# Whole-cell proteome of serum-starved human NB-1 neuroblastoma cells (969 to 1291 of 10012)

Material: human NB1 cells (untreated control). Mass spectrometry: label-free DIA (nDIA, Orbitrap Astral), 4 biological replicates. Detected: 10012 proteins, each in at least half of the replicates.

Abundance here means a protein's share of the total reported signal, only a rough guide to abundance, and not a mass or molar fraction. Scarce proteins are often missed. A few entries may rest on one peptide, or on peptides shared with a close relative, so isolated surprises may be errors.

rank,gene_name,accession,abundance (ppm)
969,NUDC,Q9Y266,190
970,TRIP13,Q15645,190
971,EIF3E,P60228,190
972,PDCD6IP,Q8WUM4,190
973,TTLL12,Q14166,190
974,MCTS1,Q9ULC4,190
975,ECH1,Q13011,190
976,PBDC1,Q9BVG4,190
977,UBE2O,Q9C0C9,190
978,EMD,P50402,190
979,CYB5B,O43169,190
980,MGST3,O14880,180
981,ALDH18A1,P54886,180
982,PGRMC1,O00264,180
983,ATP6V1B2,P21281,180
984,SORD,Q00796,180
985,CD58,P19256,180
986,PRPS1,P60891,180
987,AIMP1,Q12904,180
988,PPME1,Q9Y570,180
989,PEA15,Q15121,180
990,ATP5MJ,P56378,180
991,BZW1,Q7L1Q6,180
992,GRB2,P62993,180
993,MLEC,Q14165,180
994,COPS4,Q9BT78,180
995,SUCLG1,P53597,180
996,RNPEP,Q9H4A4,180
997,RSU1,Q15404,180
998,PTRHD1,Q6GMV3,180
999,HDAC2,Q92769,180
1000,RPS15,P62841,180
1001,FLAD1,Q8NFF5,180
1002,LSM8,O95777,180
1003,GNAO1,P09471,180
1004,PAK2,Q13177,180
1005,SCARB2,Q14108,180
1006,CNP,P09543,180
1007,MACROH2A2,Q9P0M6,180
1008,SSR1,P43307,180
1009,SKP1,P63208,180
1010,DLAT,P10515,180
1011,PSMD7,P51665,180
1012,NOLC1,Q14978,180
1013,PRPF6,O94906,180
1014,TMEM109,Q9BVC6,180
1015,AIFM1,O95831,180
1016,CCAR2,Q8N163,180
1017,GLB1,P16278,180
1018,ACTL6A,O96019,180
1019,RBM14,Q96PK6,180
1020,PDCD6,O75340,180
1021,ATXN10,Q9UBB4,180
1022,ADAR,P55265,180
1023,ARL1,P40616,180
1024,CAPN1,P07384,180
1025,MYL3,P08590,180
1026,RAP1GDS1,P52306,180
1027,SURF4,O15260,180
1028,SUGT1,Q9Y2Z0,180
1029,MOGS,Q13724,180
1030,LAMTOR1,Q6IAA8,170
1031,IMPA1,P29218,170
1032,HCFC1,P51610,170
1033,CYRIB,Q9NUQ9,170
1034,HDLBP,Q00341,170
1035,PPP1CC,P36873,170
1036,ALDH1B1,P30837,170
1037,GNB1,P62873,170
1038,CNN3,Q15417,170
1039,SNRNP200,O75643,170
1040,NDUFA13,Q9P0J0,170
1041,XRN2,Q9H0D6,170
1042,TMED7,Q9Y3B3,170
1043,HSPA4L,O95757,170
1044,HIBADH,P31937,170
1045,ACADVL,P49748,170
1046,RRM1,P23921,170
1047,UBE2M,P61081,170
1048,QARS1,P47897,170
1049,ATP6V1B1,P15313,170
1050,ARL6IP5,O75915,170
1051,CTNND1,O60716,170
1052,CYP51A1,Q16850,170
1053,PTPN1,P18031,170
1054,CYFIP2,Q96F07,170
1055,MYBBP1A,Q9BQG0,170
1056,MTPN,P58546,170
1057,GNAS,Q5JWF2,170
1058,ENSA,O43768,170
1059,ABHD14B,Q96IU4,170
1060,UQCRFS1P1,P0C7P4,170
1061,YARS1,P54577,170
1062,MYO1B,O43795,170
1063,MRPS34,P82930,170
1064,NCSTN,Q92542,170
1065,NDUFS1,P28331,170
1066,ADRM1,Q16186,170
1067,HNRNPUL1,Q9BUJ2,170
1068,UBE2T,Q9NPD8,170
1069,GNAI2,P04899,170
1070,PQBP1,O60828,170
1071,PPT1,P50897,170
1072,FAM162A,Q96A26,170
1073,DDAH2,O95865,170
1074,DAP3,P51398,170
1075,BCLAF1,Q9NYF8,170
1076,ABCE1,P61221,170
1077,ERP44,Q9BS26,170
1078,TOMM34,Q15785,170
1079,KLC1,Q07866,170
1080,COPG2,Q9UBF2,170
1081,KRT8,P05787,170
1082,TIMM9,Q9Y5J7,170
1083,NNT,Q13423,170
1084,SRSF10,O75494,170
1085,SMARCA5,O60264,170
1086,ATP5PF,P18859,160
1087,PSMD13,Q9UNM6,160
1088,ISLR,O14498,160
1089,LRRC47,Q8N1G4,160
1090,SRPRB,Q9Y5M8,160
1091,NDUFB10,O96000,160
1092,IDI1,Q13907,160
1093,NES,P48681,160
1094,RAB13,P51153,160
1095,PSMD12,O00232,160
1096,SRP68,Q9UHB9,160
1097,COTL1,Q14019,160
1098,NSFL1C,Q9UNZ2,160
1099,PRAF2,O60831,160
1100,CKMT1A,P12532,160
1101,TPR,P12270,160
1102,NLN,Q9BYT8,160
1103,DKC1,O60832,160
1104,PLS3,P13797,160
1105,NDUFA2,O43678,160
1106,XPNPEP1,Q9NQW7,160
1107,DYNC1LI2,O43237,160
1108,OAT,P04181,160
1109,GGH,Q92820,160
1110,GFUS,Q13630,160
1111,GPX1,P07203,160
1112,MOB1B,Q7L9L4,160
1113,TMEM33,P57088,160
1114,RRM2,P31350,160
1115,THRAP3,Q9Y2W1,160
1116,RANBP3,Q9H6Z4,160
1117,SAFB,Q15424,160
1118,TECR,Q9NZ01,160
1119,ARL3,P36405,160
1120,LTA4H,P09960,160
1121,N4BP1,O75113,160
1122,HM13,Q8TCT9,160
1123,UBE2V2,Q15819,160
1124,PPAT,Q06203,160
1125,PRXL2A,Q9BRX8,160
1126,PNPT1,Q8TCS8,160
1127,SMARCC1,Q92922,160
1128,CKAP5,Q14008,160
1129,TXNL1,O43396,160
1130,SNX3,O60493,160
1131,NDUFV1,P49821,160
1132,CPSF7,Q8N684,160
1133,CAT,P04040,160
1134,ATAD1,Q8NBU5,160
1135,DNAJC9,Q8WXX5,160
1136,LAMP2,P13473,160
1137,FAM98B,Q52LJ0,160
1138,PPA2,Q9H2U2,160
1139,ATP6V1E1,P36543,160
1140,TWF2,Q6IBS0,160
1141,MYDGF,Q969H8,160
1142,PACSIN2,Q9UNF0,160
1143,CLNS1A,P54105,160
1144,DHRS7,Q9Y394,150
1145,ATP6V0A1,Q93050,150
1146,NDUFS5,O43920,150
1147,FERMT2,Q96AC1,150
1148,SNRPF,P62306,150
1149,USO1,O60763,150
1150,PSMD5,Q16401,150
1151,LANCL1,O43813,150
1152,ADAM12,O43184,150
1153,ECI1,P42126,150
1154,MTA2,O94776,150
1155,CTPS1,P17812,150
1156,MTHFD2,P13995,150
1157,NPLOC4,Q8TAT6,150
1158,CTSA,P10619,150
1159,SEC13,P55735,150
1160,SSR4,P51571,150
1161,DNAJA2,O60884,150
1162,SLC4A1AP,Q9BWU0,150
1163,GRPEL1,Q9HAV7,150
1164,KRT6A,P02538,150
1165,MGST2,Q99735,150
1166,BTF3,P20290,150
1167,MYG1,Q9HB07,150
1168,CNTNAP5,Q8WYK1,150
1169,RGPD8,O14715,150
1170,UGGT1,Q9NYU2,150
1171,RFC2,P35250,150
1172,SART3,Q15020,150
1173,COPS8,Q99627,150
1174,TIMM50,Q3ZCQ8,150
1175,MRPL58,Q14197,150
1176,DIABLO,Q9NR28,150
1177,GCN1,Q92616,150
1178,PI4KA,P42356,150
1179,CALD1,Q05682,150
1180,BDH2,Q9BUT1,150
1181,FIS1,Q9Y3D6,150
1182,UAP1L1,Q3KQV9,150
1183,NDUFA9,Q16795,150
1184,SDHA,P31040,150
1185,AP2B1,P63010,150
1186,AK3,Q9UIJ7,150
1187,SEPHS1,P49903,150
1188,DBNL,Q9UJU6,150
1189,TOMM70,O94826,150
1190,ADD1,P35611,150
1191,SLC29A1,Q99808,150
1192,AP2A1,O95782,150
1193,UCHL5,Q9Y5K5,150
1194,RECQL,P46063,150
1195,LONP1,P36776,150
1196,ARPP19,P56211,150
1197,C12orf57,Q99622,150
1198,DDX19A,Q9NUU7,150
1199,RBM4B,Q9BQ04,150
1200,BAG6,P46379,150
1201,PRKACB,P22694,150
1202,RAB34,Q9BZG1,150
1203,NRAS,P01111,150
1204,GFPT2,O94808,150
1205,GATD3,P0DPI2,150
1206,RBM4,Q9BWF3,150
1207,SCP2,P22307,150
1208,LUC7L,Q9NQ29,150
1209,ATP5F1D,P30049,150
1210,CDC5L,Q99459,150
1211,NDUFB11,Q9NX14,150
1212,DNAJC7,Q99615,150
1213,PPP1R7,Q15435,150
1214,EDF1,O60869,150
1215,NRBP1,Q9UHY1,150
1216,SLC7A5,Q01650,150
1217,GPN1,Q9HCN4,150
1218,ASNS,P08243,150
1219,DNAJB1,P25685,150
1220,GGCT,O75223,150
1221,SMC4,Q9NTJ3,150
1222,NIPSNAP3A,Q9UFN0,150
1223,EBP,Q15125,150
1224,NDUFS2,O75306,140
1225,CHAMP1,Q96JM3,140
1226,VTA1,Q9NP79,140
1227,PGM1,P36871,140
1228,PRRC2C,Q9Y520,140
1229,MTCH2,Q9Y6C9,140
1230,PYHIN1,Q6K0P9,140
1231,AK2,P54819,140
1232,ELAVL3,Q14576,140
1233,GMFB,P60983,140
1234,TIPRL,O75663,140
1235,TRA2A,Q13595,140
1236,ARL6,Q9H0F7,140
1237,SMARCA4,P51532,140
1238,HSD17B4,P51659,140
1239,CD44,P16070,140
1240,NAT10,Q9H0A0,140
1241,ANXA7,P20073,140
1242,PCNP,Q8WW12,140
1243,TFG,Q92734,140
1244,LAMTOR5,O43504,140
1245,BOP1,Q14137,140
1246,NOMO2,Q5JPE7,140
1247,FLII,Q13045,140
1248,SAE1,Q9UBE0,140
1249,COPS2,P61201,140
1250,NAGK,Q9UJ70,140
1251,HSD17B11,Q8NBQ5,140
1252,VBP1,P61758,140
1253,TRMT10C,Q7L0Y3,140
1254,SRRM1,Q8IYB3,140
1255,AP3D1,O14617,140
1256,SLC25A24,Q6NUK1,140
1257,FABP3,P05413,140
1258,EDC4,Q6P2E9,140
1259,SRP54,P61011,140
1260,COLGALT1,Q8NBJ5,140
1261,GNAI3,P08754,140
1262,HPCAL1,P37235,140
1263,MANF,P55145,140
1264,SMC2,O95347,140
1265,MPDU1,O75352,140
1266,PPP1CB,P62140,140
1267,CPT1A,P50416,140
1268,PTGFRN,Q9P2B2,140
1269,MCRIP1,C9JLW8,140
1270,MAPK1,P28482,140
1271,OSBP2,Q969R2,140
1272,PAK1,Q13153,140
1273,PRPF40A,O75400,140
1274,TRIR,Q9BQ61,140
1275,LSM5,Q9Y4Y9,140
1276,SCRN1,Q12765,140
1277,RCC1,P18754,140
1278,VGF,O15240,140
1279,BROX,Q5VW32,140
1280,AGK,Q53H12,140
1281,HEATR1,Q9H583,140
1282,NOP2,P46087,140
1283,ATXN2L,Q8WWM7,140
1284,DHCR7,Q9UBM7,140
1285,SLC2A1,P11166,140
1286,RAB21,Q9UL25,140
1287,PPP3CB,P16298,140
1288,GNA11,P29992,140
1289,DARS2,Q6PI48,140
1290,ISYNA1,Q9NPH2,140
1291,WBP2,Q969T9,140